## Homo sapiens SARG (Specifically androgen-regulated gene protein) [Q9BW04] (entries 1 to 170 of 341)

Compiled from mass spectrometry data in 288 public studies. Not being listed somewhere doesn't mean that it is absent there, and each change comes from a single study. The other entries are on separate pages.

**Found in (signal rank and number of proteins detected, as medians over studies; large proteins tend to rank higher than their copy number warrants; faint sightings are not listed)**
- ABC-1 cells — no. 120 of 3300 (1 study)
- bronchial epithelial cells (Homo sapiens with Severe acute respiratory syndrome-related coronavirus) — no. 240 of 5400 (1 study)
- bronchial epithelial cells (Homo sapiens with Severe acute respiratory syndrome coronavirus 2) — no. 240 of 5400 (1 study)
- cultured breast cell line — no. 450 of 6900 (1 study)
- bronchial epithelial cells — no. 350 of 3700 (3 studies, 290 to 820)
- lung airway cells — no. 220 of 1500 (1 study)
- alveolar type 2 epithelial cells — no. 310 of 2600 (1 study)
- intestinal organoids — no. 220 of 1200 (2 studies, 200 to 250)
- luminal progenitor cells — no. 520 of 5800 (1 study)
- LNCaP AI cells — no. 620 of 6700 (1 study)
- prostate cancer organoids — no. 650 of 7100 (1 study)
- vagina (microbial community with Homo sapiens) — no. 180 of 520 (1 study)
- urothelial cells — no. 690 of 7500 (1 study)
- VCaP cells — no. 650 of 6300 (2 studies, 340 to 950)
- urothelial cells (Homo sapiens with BK polyomavirus) — no. 720 of 7500 (1 study)
- prostate tumor orthograft (Homo sapiens with Mus musculus) — no. 460 of 3000 (1 study)
- HaCaT cells — no. 640 of 3900 (7 studies, 430 to 1800)
- honeycomb cyst airway — no. 600 of 3500 (1 study)
- epithelium overlying fibroblastic foci — no. 530 of 2500 (1 study)
- HaCaT cells (Homo sapiens with Human alphaherpesvirus 1) — no. 810 of 5800 (1 study)
- buccal epithelial cells — no. 220 of 440 (1 study)
- NUGC-4 cells — no. 530 of 2300 (1 study)
- uterine fluid — no. 560 of 2400 (1 study)
- Calu-3 cells (Homo sapiens with Severe acute respiratory syndrome coronavirus 2) — no. 980 of 7400 (4 studies, 650 to 1400)
- pancreatic cancer cell lines — no. 690 of 3500 (1 study)
- small airway — no. 620 of 2600 (1 study)
- amnion — no. 560 of 2100 (1 study)
- tear fluid and conjunctival cells — no. 400 of 1100 (1 study)
- low-grade serous ovarian carcinoma cell lines — no. 920 of 5500 (1 study)
- AGS cells — no. 910 of 5300 (3 studies, 670 to 2500)
- SW480 and SW620 cells — no. 760 of 3700 (1 study)
- enteroids — no. 1000 of 6300 (1 study)
- NUGC cells — no. 630 of 2200 (1 study)
- HGEK-16 gingival keratinocytes (Homo sapiens with Aggregatibacter aphrophilus with Aggregatibacter actinomycetemcomitans) — no. 770 of 3300 (1 study)
- intestine — no. 620 of 2200 (1 study)
- esophagus — no. 790 of 3400 (5 studies, 320 to 2200)
- intestinal organoid monolayers (Homo sapiens with microbial community) — no. 1100 of 6300 (1 study)
- platelets — no. 820 of 3500 (5 studies, 510 to 1200)
- HPDE cells — no. 700 of 2500 (1 study)
- epidermis — no. 630 of 2100 (4 studies, 550 to 1800)
- HPAC cells — no. 690 of 2400 (3 studies, 460 to 1200)
- metastatic tumor — no. 650 of 2100 (1 study)
- inner foreskin — no. 350 of 580 (1 study)
- HBEC3-KT cells — no. 1000 of 4600 (1 study)
- SCC61 cells — no. 880 of 3300 (1 study)
- lung — no. 880 of 3100 (9 studies, middle half 720 to 1300)
- Calu-3 cells — no. 1400 of 7400 (2 studies, 840 to 1900)
- outer foreskin — no. 390 of 600 (1 study)
- intestinal epithelial cell monolayers — no. 1200 of 5500 (1 study)
- skin organoid epidermis — no. 1400 of 7100 (1 study)
- EGI-1 cells — no. 1200 of 5800 (1 study)
- jejunal enteroids — no. 1300 of 6700 (1 study)
- 22Rv1 cells — no. 1200 of 5200 (7 studies, 510 to 4000)
- HGEK-16 gingival keratinocytes (Homo sapiens with Aggregatibacter aphrophilus) — no. 940 of 3300 (1 study)
- HGEK-16 gingival keratinocytes — no. 910 of 3100 (1 study)
- prostate tumor xenograft — no. 640 of 1500 (1 study)
- HPAF-II cells — no. 880 of 2700 (3 studies, 820 to 2000)
- alveoli — no. 640 of 1400 (1 study)
- bronchoalveolar lavage fluid — no. 980 of 3300 (2 studies, 380 to 1600)
- esophageal epithelium — no. 860 of 2500 (1 study)
- H292 cells — no. 710 of 1700 (1 study)
- tear fluid — no. 920 of 2700 (6 studies, 450 to 1100)
- keratinocytes — no. 1100 of 4100 (6 studies, 220 to 3100)
- N/TERT keratinocytes — no. 1200 of 4700 (1 study)
- MCF10A cells — no. 1300 of 5600 (7 studies, 540 to 2100)
- RERF-LC-KJ cells — no. 1000 of 3300 (1 study)
- SW1990 cells — no. 1500 of 7000 (1 study)
- OKF6/TERT1 cells — no. 1200 of 4100 (1 study)
- blood platelets — no. 1100 of 3200 (3 studies, 830 to 1300)
- 3D intestinal model — no. 620 of 1100 (1 study)
- H441 cells — no. 1700 of 7600 (3 studies, 1000 to 2500)
- sputum — no. 850 of 1900 (2 studies, 510 to 1200)
- urothelial tumor cells — no. 1200 of 3700 (1 study)
- SNU-C5 cells (Homo sapiens with Escherichia coli) — no. 1900 of 9100 (1 study)
- epidermal keratinocytes — no. 710 of 1300 (1 study)
- NCI-H292 cells — no. 1500 of 6000 (1 study)
- epidermis of skin equivalent — no. 1200 of 3700 (1 study)
- pancreatic duct-like organoids — no. 1500 of 5200 (2 studies, 1300 to 1600)
- ocular surface — no. 810 of 1600 (1 study)
- Panc 10.05 cells — no. 1500 of 5500 (1 study)
- lung alveoli — no. 850 of 1700 (1 study)
- SNU-C5 cells — no. 1900 of 8000 (1 study)
- prostate cancer cells — no. 2100 of 9600 (1 study)
- saliva — no. 740 of 1200 (1 study)
- pancreatic ductal adenocarcinoma xenograft (Homo sapiens with Mus musculus) — no. 1100 of 2800 (1 study)
- nasal epithelium ALI culture — no. 1400 of 4300 (1 study)
- nasal epithelium ALI culture (Homo sapiens with Severe acute respiratory syndrome coronavirus 2) — no. 1400 of 4300 (1 study)
- 3D intestinal model (Homo sapiens with Entamoeba histolytica) — no. 760 of 1200 (1 study)
- PL45 cells — no. 1100 of 2500 (1 study)
- HGEK-16 gingival keratinocytes (Homo sapiens with Aggregatibacter actinomycetemcomitans) — no. 1300 of 3300 (1 study)
- Capan-2 cells — no. 1100 of 2400 (3 studies, 760 to 1100)
- MKN45 cells — no. 1100 of 2400 (1 study)
- urine — no. 1100 of 2300 (1 study)
- pancreas — no. 1900 of 6300 (2 studies, 1100 to 2700)
- CFPAC-1 cells — no. 1100 of 2200 (2 studies, 1000 to 1300)
- Caco-2 cells — no. 1700 of 4700 (4 studies, 910 to 2900)
- urothelial tumoroids — no. 1600 of 3800 (1 study)
- germinal vesicle oocytes — no. 2000 of 6000 (1 study)
- pancreatic stroma — no. 1900 of 5300 (1 study)
- colorectal cancer organoids — no. 2100 of 6200 (3 studies, 1400 to 4300)
- BxPC-3 cells — no. 1500 of 3300 (3 studies, 720 to 1500)
- LNCaP cells — no. 1800 of 5000 (8 studies, middle half 1300 to 2600)
- stratum corneum — no. 1600 of 3500 (1 study)
- MKN cells — no. 1200 of 2200 (1 study)
- jejunal enterocytes — no. 2100 of 6200 (1 study)
- SW480 cells — no. 2300 of 7400 (6 studies, 1300 to 3100)
- MDA-MB-468 cells — no. 2200 of 6700 (3 studies, 1900 to 2400)
- exocrine pancreas parenchyma — no. 2100 of 5900 (1 study)
- SQ20B cells — no. 1500 of 3200 (1 study)
- JSQ-3 cells — no. 1500 of 3300 (1 study)
- Caco-2 cells (Homo sapiens with Severe acute respiratory syndrome coronavirus 2) — no. 2000 of 5200 (3 studies, 1200 to 2900)
- blastocyst — no. 2100 of 5800 (1 study)
- HT-29 cells — no. 2300 of 6800 (5 studies, 2100 to 2700)
- skin — no. 1800 of 3700 (3 studies, 1700 to 2200)
- prostate — no. 1500 of 2500 (3 studies, 1200 to 1600)
- pancreatic islets — no. 2100 of 5200 (2 studies, 710 to 3600)
- jejunal mucosa — no. 2400 of 6400 (1 study)
- SW620 cells — no. 2400 of 6700 (4 studies, 1500 to 2700)
- lung tumor — no. 1900 of 4100 (2 studies, 1500 to 2300)
- A549-hACE2 cells (Homo sapiens with Severe acute respiratory syndrome coronavirus 2) — no. 2400 of 6700 (1 study)
- pancreatic neuroendocrine neoplasm — no. 2500 of 7000 (1 study)
- A549-hACE2 cells — no. 2500 of 6700 (1 study)
- OE33 cells — no. 2100 of 4600 (2 studies, 2000 to 2200)
- pancreatic tumor — no. 2800 of 8200 (2 studies, 1700 to 3800)
- lymph node — no. 1400 of 2000 (1 study)
- LS180 cells — no. 3300 of 11000 (1 study)
- mammary epithelial and breast cancer cell lines — no. 2100 of 4300 (1 study)
- kidney tubular epithelial cells — no. 3000 of 9200 (1 study)
- breast — no. 1600 of 2600 (1 study)
- colon organoids — no. 1800 of 3300 (3 studies, 640 to 2200)
- peripheral blood mononuclear cells — no. 2600 of 6500 (2 studies, 2400 to 2700)
- LS1034 cells — no. 2800 of 7900 (1 study)
- tumor — no. 2500 of 6200 (1 study)
- AsPC-1 cells — no. 2000 of 4000 (3 studies, 1400 to 3200)
- RPTEC/TERT1 cells — no. 1900 of 3300 (2 studies, 1200 to 2500)
- head and neck squamous cell carcinoma tumor — no. 3100 of 9200 (1 study)
- colorectal adenoma — no. 2600 of 6300 (2 studies, 2200 to 2900)
- kidney tubules — no. 2300 of 5000 (1 study)
- OE19 cells — no. 1900 of 3200 (1 study)
- sperm — no. 2400 of 5000 (3 studies, 1000 to 5400)
- A549-ACE2 cells (Homo sapiens with Severe acute respiratory syndrome coronavirus 2) — no. 2600 of 6300 (1 study)
- oral squamous cell carcinoma — no. 2200 of 4600 (1 study)
- gingival crevicular fluid (Homo sapiens with microbial community) — no. 1700 of 2500 (1 study)
- TT cells — no. 3100 of 8100 (1 study)
- induced hepatocytes — no. 2600 of 5900 (1 study)
- pancreatic tumor epithelium — no. 2000 of 3200 (1 study)
- SU.86.86 cells — no. 3200 of 7900 (1 study)
- gastric cancer cell lines — no. 3200 of 7500 (1 study)
- organotypic epidermis — no. 3000 of 6700 (1 study)
- SW48 cells — no. 2200 of 3400 (1 study)
- colon goblet cells — no. 3100 of 6800 (1 study)
- hepatocyte-like cells — no. 2200 of 3300 (1 study)
- KM12 cells — no. 2800 of 5500 (2 studies, 2800 to 2900)
- DLD-1 cells — no. 2300 of 3800 (5 studies, 1200 to 3400)
- exocrine pancreas — no. 2900 of 5800 (2 studies, 1700 to 4100)
- metastatic pancreatic ductal adenocarcinoma tumor — no. 3200 of 7000 (1 study)
- A549-ACE2 cells — no. 3100 of 6300 (1 study)
- A549 cells — no. 3400 of 7300 (5 studies, 1700 to 4200)
- Huh7 cells (Homo sapiens with Severe acute respiratory syndrome coronavirus 2) — no. 2600 of 4200 (1 study)
- KM12L4a cells — no. 3000 of 5600 (1 study)
- N/TERT-1 keratinocytes — no. 3300 of 6900 (1 study)
- A549 cells (Homo sapiens with Severe acute respiratory syndrome coronavirus 2) — no. 2900 of 5200 (2 studies, 1700 to 4100)
- transplanted colon organoids — no. 2800 of 4700 (1 study)
- HEL92.1.7 cells — no. 3100 of 5800 (1 study)
- EBC-1 cells — no. 2900 of 5000 (2 studies, 1900 to 4000)
- SKOV3-IP1 cells — no. 3300 of 6300 (1 study)
- A431 cells — no. 3700 of 7900 (3 studies, 2200 to 4800)
- colorectal tumor — no. 3800 of 8000 (2 studies, 3300 to 4300)
- MEL202 R625G-DEG cells — no. 3800 of 7900 (1 study)
- PC-3 cells — no. 3300 of 6000 (6 studies, 900 to 5700)